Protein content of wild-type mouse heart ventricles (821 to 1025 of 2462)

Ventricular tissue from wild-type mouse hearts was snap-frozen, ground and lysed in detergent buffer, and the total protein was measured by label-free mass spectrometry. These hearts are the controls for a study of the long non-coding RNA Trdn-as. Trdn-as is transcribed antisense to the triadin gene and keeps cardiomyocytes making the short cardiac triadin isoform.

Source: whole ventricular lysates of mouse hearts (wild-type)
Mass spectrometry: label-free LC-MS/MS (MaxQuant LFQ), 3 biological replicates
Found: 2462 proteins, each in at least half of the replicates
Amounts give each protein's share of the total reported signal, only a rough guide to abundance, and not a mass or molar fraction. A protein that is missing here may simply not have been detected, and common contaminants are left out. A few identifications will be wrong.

| symbol | name | amount (ppm) | seen in |
| --- | --- | --- | --- |
| H1-5 | Histone H1.5 | 93 | 3/3 |
| Gpd1l | Glycerol-3-phosphate dehydrogenase 1-like protein | 93 | 3/3 |
| Pc | Pyruvate carboxylase, mitochondrial | 93 | 3/3 |
| Dnaja2 | DnaJ homolog subfamily A member 2 | 93 | 3/3 |
| Ptges2 | Prostaglandin E synthase 2 | 93 | 3/3 |
| Sh3glb2 | Endophilin-B2 | 92 | 3/3 |
| Hsd17b4 | Peroxisomal multifunctional enzyme type 2 | 92 | 3/3 |
| Rpl18a | Large ribosomal subunit protein eL20 | 92 | 3/3 |
| Gart | Trifunctional purine biosynthetic protein adenosine-3 | 92 | 3/3 |
| Acsf2 | Medium-chain acyl-CoA ligase ACSF2, mitochondrial | 91 | 3/3 |
| Ybx1 | Y-box-binding protein 1 | 91 | 3/3 |
| Plpbp | Pyridoxal phosphate homeostasis protein | 91 | 3/3 |
| Rpl10/Rpl10l | Large ribosomal subunit protein uL16 | 90 | 3/3 |
| S100a6 | Protein S100-A6 | 90 | 3/3 |
| Rasip1 | Ras-interacting protein 1 | 90 | 3/3 |
| Dnpep | Aspartyl aminopeptidase | 90 | 3/3 |
| Lap3 | Cytosol aminopeptidase | 90 | 3/3 |
| Serhl | Serine hydrolase-like protein | 89 | 3/3 |
| Sumo2 | Small ubiquitin-related modifier 2 | 89 | 3/3 |
| Cct5 | T-complex protein 1 subunit epsilon | 89 | 3/3 |
| Pgp | Glycerol-3-phosphate phosphatase | 89 | 3/3 |
| Tpp1 | Tripeptidyl-peptidase 1 | 89 | 3/3 |
| Prkaca | cAMP-dependent protein kinase catalytic subunit alpha | 89 | 3/3 |
| Myo1c | Unconventional myosin-Ic | 88 | 3/3 |
| Pafah1b2 | Platelet-activating factor acetylhydrolase IB subunit alpha2 | 88 | 3/3 |
| Cuta | Protein CutA | 88 | 3/3 |
| Gnas | Guanine nucleotide-binding protein G(s) subunit alpha | 88 | 3/3 |
| Rpl5 | Large ribosomal subunit protein uL18 | 88 | 3/3 |
| Gng5 | Guanine nucleotide-binding protein G(I)/G(S)/G(O) subunit gamma-5 | 87 | 3/3 |
| Dstn | Destrin | 87 | 3/3 |
| Canx | Calnexin | 87 | 3/3 |
| Gars1 | Glycine--tRNA ligase | 87 | 3/3 |
| HC | MAb 31C6 heavy chain | 87 | 3/3 |
| Myl6 | Myosin light polypeptide 6 | 86 | 3/3 |
| Elob | Elongin-B | 86 | 3/3 |
| Nudt19 | Acyl-coenzyme A diphosphatase NUDT19 | 86 | 3/3 |
| Txn2 | Thioredoxin, mitochondrial | 86 | 3/3 |
| Rsu1 | Ras suppressor protein 1 | 85 | 3/3 |
| Fabp5 | Fatty acid-binding protein 5 | 85 | 3/3 |
| Gmpr | GMP reductase 1 | 84 | 3/3 |
| Dhrs11 | Dehydrogenase/reductase SDR family member 11 | 84 | 3/3 |
| Apeh | Acylamino-acid-releasing enzyme | 84 | 3/3 |
| Pdcd5 | Programmed cell death protein 5 | 84 | 3/3 |
| Cct7 | T-complex protein 1 subunit eta | 84 | 3/3 |
| Psma4 | Proteasome subunit alpha type-4 | 84 | 3/3 |
| Ndufaf3 | NADH dehydrogenase [ubiquinone] 1 alpha subcomplex assembly factor 3 | 84 | 3/3 |
| Lasp1 | LIM and SH3 domain protein 1 | 84 | 3/3 |
| Crk | Adapter molecule crk | 84 | 3/3 |
| Dnajc11 | DnaJ homolog subfamily C member 11 | 83 | 3/3 |
| Adsl | Adenylosuccinate lyase | 83 | 3/3 |
| Gja1 | Gap junction alpha-1 protein | 83 | 3/3 |
| Atp1a2 | Sodium/potassium-transporting ATPase subunit alpha-2 | 83 | 3/3 |
| Psmd3 | 26S proteasome non-ATPase regulatory subunit 3 | 83 | 3/3 |
| Btf3 | Transcription factor BTF3 | 83 | 3/3 |
| Eif3g | Eukaryotic translation initiation factor 3 subunit G | 83 | 3/3 |
| Naxd | ATP-dependent (S)-NAD(P)H-hydrate dehydratase | 83 | 3/3 |
| Psmc6 | 26S proteasome regulatory subunit 10B | 83 | 3/3 |
| Septin2 | Septin-2 | 83 | 3/3 |
| Ftl1 | Ferritin light chain 1 | 83 | 3/3 |
| Fermt2 | Fermitin family homolog 2 | 83 | 3/3 |
| Fermt3 | Fermitin family homolog 3 | 82 | 3/3 |
| Stx12 | Syntaxin-12 | 82 | 3/3 |
| Gdi1 | Rab GDP dissociation inhibitor alpha | 82 | 3/3 |
| Jph2 | Junctophilin-2 | 82 | 3/3 |
| Npepps | Puromycin-sensitive aminopeptidase | 82 | 3/3 |
| Cstb | Cystatin-B | 81 | 3/3 |
| Ap1b1 | AP-1 complex subunit beta-1 | 81 | 3/3 |
| Syncrip | Heterogeneous nuclear ribonucleoprotein Q | 81 | 3/3 |
| Itih1 | Inter-alpha-trypsin inhibitor heavy chain H1 | 81 | 3/3 |
| Rpl22 | Large ribosomal subunit protein eL22 | 80 | 3/3 |
| Orm1 | Alpha-1-acid glycoprotein 1 | 80 | 3/3 |
| Tuba8 | Tubulin alpha-8 chain | 80 | 3/3 |
| Pdpr | Pyruvate dehydrogenase phosphatase regulatory subunit, mitochondrial | 80 | 3/3 |
| Klhl41 | Kelch-like protein 41 | 80 | 3/3 |
| Gk | Glycerol kinase | 80 | 3/3 |
| Dhdh | Trans-1,2-dihydrobenzene-1,2-diol dehydrogenase | 80 | 3/3 |
| Prkar2a | cAMP-dependent protein kinase type II-alpha regulatory subunit | 80 | 3/3 |
| Dmac2l | ATP synthase subunit s, mitochondrial | 80 | 3/3 |
| Rtcb | RNA-splicing ligase RtcB homolog | 80 | 3/3 |
| Eloc | Elongin-C | 79 | 3/3 |
| Hnrnpd | Heterogeneous nuclear ribonucleoprotein D0 | 79 | 3/3 |
| Rpl10a | Large ribosomal subunit protein uL1 | 79 | 3/3 |
| Mtatp6 | ATP synthase F(0) complex subunit a | 79 | 2/3 |
| Cpox | Oxygen-dependent coproporphyrinogen-III oxidase, mitochondrial | 79 | 3/3 |
| Paics | Bifunctional phosphoribosylaminoimidazole carboxylase/phosphoribosylaminoimidazole succinocarboxamide synthetase | 79 | 3/3 |
| Rps28 | Small ribosomal subunit protein eS28 | 79 | 3/3 |
| Msrb2 | Methionine-R-sulfoxide reductase B2, mitochondrial | 79 | 3/3 |
| Actr3 | Actin-related protein 3 | 79 | 3/3 |
| Hnrnpm | Heterogeneous nuclear ribonucleoprotein M | 79 | 3/3 |
| Alad | Delta-aminolevulinic acid dehydratase | 78 | 3/3 |
| Cacna2d1 | Voltage-dependent calcium channel subunit alpha-2/delta-1 | 78 | 3/3 |
| Dync1i2 | Cytoplasmic dynein 1 intermediate chain 2 | 78 | 3/3 |
| Rps11 | Small ribosomal subunit protein uS17 | 78 | 3/3 |
| Timm9 | Mitochondrial import inner membrane translocase subunit Tim9 | 78 | 3/3 |
| Slc25a42 | Mitochondrial coenzyme A transporter SLC25A42 | 78 | 3/3 |
| Dctn2 | Dynactin subunit 2 | 78 | 3/3 |
| Snca | Alpha-synuclein | 78 | 3/3 |
| Acot7 | Cytosolic acyl coenzyme A thioester hydrolase | 78 | 3/3 |
| Vapb | Vesicle-associated membrane protein-associated protein B | 77 | 3/3 |
| Amacr | Alpha-methylacyl-CoA racemase | 77 | 3/3 |
| Lmnb1 | Lamin-B1 | 77 | 3/3 |
| Sco1 | Protein SCO1 homolog, mitochondrial | 77 | 3/3 |
| Rpl35 | Large ribosomal subunit protein uL29 | 77 | 2/3 |
| Rpl35a | Large ribosomal subunit protein eL33 | 77 | 3/3 |
| Ppp1r12b | Protein phosphatase 1 regulatory subunit 12B | 77 | 3/3 |
| Ppp1r7 | Protein phosphatase 1 regulatory subunit 7 | 77 | 3/3 |
| Pptc7 | Protein phosphatase PTC7 homolog | 77 | 3/3 |
| Srsf3 | Serine/arginine-rich splicing factor 3 | 76 | 3/3 |
| Tmem256 | Transmembrane protein 256 | 76 | 2/3 |
| Dsg2 | Desmoglein-2 | 76 | 3/3 |
| Pitrm1 | Presequence protease, mitochondrial | 76 | 3/3 |
| Atad3a | ATPase family AAA domain-containing protein 3A | 76 | 3/3 |
| Dctn1 | Dynactin subunit 1 | 76 | 3/3 |
| Pmpcb | Mitochondrial-processing peptidase subunit beta | 75 | 3/3 |
| Cops3 | COP9 signalosome complex subunit 3 | 75 | 3/3 |
| Kars1 | Lysine--tRNA ligase | 75 | 3/3 |
| Lama4 | Laminin subunit alpha-4 | 75 | 3/3 |
| Map2k1 | Dual specificity mitogen-activated protein kinase kinase 1 | 75 | 3/3 |
| Acp6 | Lysophosphatidic acid phosphatase type 6 | 75 | 3/3 |
| Spg7 | Mitochondrial inner membrane m-AAA protease component paraplegin | 75 | 3/3 |
| Cox20 | Cytochrome c oxidase assembly protein COX20, mitochondrial | 75 | 3/3 |
| Pdp1 | [Pyruvate dehydrogenase [acetyl-transferring]]-phosphatase 1, mitochondrial | 75 | 3/3 |
| Txndc17 | Thioredoxin domain-containing protein 17 | 75 | 3/3 |
| Parvb | Beta-parvin | 75 | 3/3 |
| Cltb | Clathrin light chain B | 75 | 3/3 |
| Rpl14 | Large ribosomal subunit protein eL14 | 75 | 3/3 |
| Psmc3 | 26S proteasome regulatory subunit 6A | 74 | 3/3 |
| Abcb7 | Iron-sulfur clusters transporter ABCB7, mitochondrial | 74 | 3/3 |
| Pgd | 6-phosphogluconate dehydrogenase, decarboxylating | 74 | 3/3 |
| Hnrnpa0 | Heterogeneous nuclear ribonucleoprotein A0 | 74 | 3/3 |
| Camk2d | Calcium/calmodulin-dependent protein kinase type II subunit delta | 74 | 3/3 |
| Rps6 | Small ribosomal subunit protein eS6 | 74 | 3/3 |
| Itih4 | Inter alpha-trypsin inhibitor, heavy chain 4 | 74 | 3/3 |
| Eml2 | Echinoderm microtubule-associated protein-like 2 | 74 | 3/3 |
| Mmaa | Methylmalonic aciduria type A homolog, mitochondrial | 74 | 3/3 |
| Gpt | Alanine aminotransferase 1 | 73 | 3/3 |
| Acyp1 | Acylphosphatase-1 | 73 | 3/3 |
| Epb42 | Protein 4.2 | 73 | 2/3 |
| Lta4h | Leukotriene A-4 hydrolase | 73 | 3/3 |
| Ndufaf4 | NADH dehydrogenase [ubiquinone] 1 alpha subcomplex assembly factor 4 | 73 | 3/3 |
| Rpl23 | Large ribosomal subunit protein uL14 | 73 | 3/3 |
| Hnrnpab | Heterogeneous nuclear ribonucleoprotein A/B | 73 | 3/3 |
| Lpp | Lipoma-preferred partner homolog | 73 | 3/3 |
| Ahsa1 | Activator of 90 kDa heat shock protein ATPase homolog 1 | 72 | 3/3 |
| Hp | Haptoglobin | 72 | 3/3 |
| Csnk2a1 | Casein kinase II subunit alpha | 72 | 3/3 |
| Psmc5 | 26S proteasome regulatory subunit 8 | 72 | 3/3 |
| Rpl34 | Large ribosomal subunit protein eL34 | 72 | 3/3 |
| Ola1 | Obg-like ATPase 1 | 72 | 3/3 |
| Rab11b | Ras-related protein Rab-11B | 72 | 3/3 |
| Mdp1 | Magnesium-dependent phosphatase 1 | 72 | 3/3 |
| Taldo1 | Transaldolase | 72 | 3/3 |
| Dusp3 | Dual specificity protein phosphatase 3 | 71 | 3/3 |
| Gstm5 | Glutathione S-transferase Mu 5 | 71 | 3/3 |
| Stat3 | Signal transducer and activator of transcription 3 | 71 | 3/3 |
| Qars1 | Glutamine--tRNA ligase | 70 | 3/3 |
| Rars1 | Arginine--tRNA ligase, cytoplasmic | 70 | 3/3 |
| H2az2/H2az1 | Histone H2A.V | 70 | 3/3 |
| Surf1 | Surfeit locus protein 1 | 70 | 3/3 |
| Crip1 | Cysteine-rich protein 1 | 70 | 3/3 |
| Serpinb6b | NK13 | 70 | 3/3 |
| Lum | Lumican | 70 | 3/3 |
| Cdc42 | Cell division control protein 42 homolog | 69 | 3/3 |
| Thbs1 | Thrombospondin-1 | 69 | 3/3 |
| Ppp2r2a | Serine/threonine-protein phosphatase 2A 55 kDa regulatory subunit B alpha isoform | 69 | 3/3 |
| Rps5 | Small ribosomal subunit protein uS7 | 69 | 3/3 |
| Rpl12 | Large ribosomal subunit protein uL11 | 68 | 3/3 |
| Rps24 | Small ribosomal subunit protein eS24 | 68 | 3/3 |
| Matr3 | Matrin-3 | 68 | 3/3 |
| Glrx | Glutaredoxin-1 | 68 | 2/3 |
| Hint3 | Adenosine 5'-monophosphoramidase HINT3 | 68 | 3/3 |
| Anxa1 | Annexin A1 | 68 | 3/3 |
| Q8VE95 | UPF0598 protein C8orf82 homolog | 68 | 3/3 |
| Hnrnpa1 | Heterogeneous nuclear ribonucleoprotein A1 | 68 | 3/3 |
| Timm50 | Mitochondrial import inner membrane translocase subunit TIM50 | 68 | 3/3 |
| Gclm | Glutamate--cysteine ligase regulatory subunit | 68 | 3/3 |
| Tmem65 | Transmembrane protein 65 | 68 | 3/3 |
| Pnpt1 | Polyribonucleotide nucleotidyltransferase 1, mitochondrial | 68 | 3/3 |
| Nqo2 | Ribosyldihydronicotinamide dehydrogenase [quinone] | 68 | 3/3 |
| Cavin4 | Caveolae-associated protein 4 | 68 | 3/3 |
| Fam136a | Protein FAM136A | 68 | 3/3 |
| Usp14 | Ubiquitin carboxyl-terminal hydrolase 14 | 67 | 3/3 |
| Lnpep | Leucyl-cystinyl aminopeptidase | 67 | 3/3 |
| Cap1 | Adenylyl cyclase-associated protein 1 | 67 | 3/3 |
| Slc27a1 | Long-chain fatty acid transport protein 1 | 67 | 3/3 |
| Cspg4 | Chondroitin sulfate proteoglycan 4 | 67 | 3/3 |
| Rab1b | Ras-related protein Rab-1B | 67 | 3/3 |
| Sms | Spermine synthase | 67 | 3/3 |
| Jchain | Immunoglobulin J chain | 66 | 2/3 |
| Taco1 | Translational activator of cytochrome c oxidase 1 | 66 | 3/3 |
| Psmb1 | Proteasome subunit beta type-1 | 66 | 3/3 |
| Ube2k | Ubiquitin-conjugating enzyme E2 K | 66 | 3/3 |
| Vamp3 | Vesicle-associated membrane protein 3 | 66 | 3/3 |
| Aldh7a1 | Alpha-aminoadipic semialdehyde dehydrogenase | 66 | 3/3 |
| Ubqln4 | Ubiquilin-4 | 66 | 3/3 |
| Sgcg | Gamma-sarcoglycan | 66 | 3/3 |
| Mecr | Enoyl-[acyl-carrier-protein] reductase, mitochondrial | 66 | 3/3 |
| L2hgdh | L-2-hydroxyglutarate dehydrogenase, mitochondrial | 66 | 3/3 |
| Abhd14b | Putative protein-lysine deacylase ABHD14B | 65 | 3/3 |
| Ptpn11 | Tyrosine-protein phosphatase non-receptor type 11 | 65 | 3/3 |
| Fhl1 | Four and a half LIM domains protein 1 | 65 | 3/3 |
| Cmbl | Carboxymethylenebutenolidase homolog | 65 | 3/3 |
| Dnajc19 | Mitochondrial import inner membrane translocase subunit TIM14 | 65 | 3/3 |
| Lmod2 | Leiomodin-2 | 65 | 3/3 |
| Czib | CXXC motif containing zinc binding protein | 65 | 2/3 |